# Oryza sativa Os08g0120600 – Fructose-bisphosphate aldolase

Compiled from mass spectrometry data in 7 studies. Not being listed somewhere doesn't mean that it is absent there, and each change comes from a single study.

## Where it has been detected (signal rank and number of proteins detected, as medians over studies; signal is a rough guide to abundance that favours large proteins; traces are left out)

  cultured cells | no. 680 of 1900 (1 study)
  seedling | no. 1600 of 4200 (1 study)
  leaf | no. 2300 of 7700 (4 studies, 120 to 6100)
  shoot (Oryza sativa with Rhizoctonia solani) | no. 2600 of 4300 (1 study)
  shoot | no. 2800 of 4300 (1 study)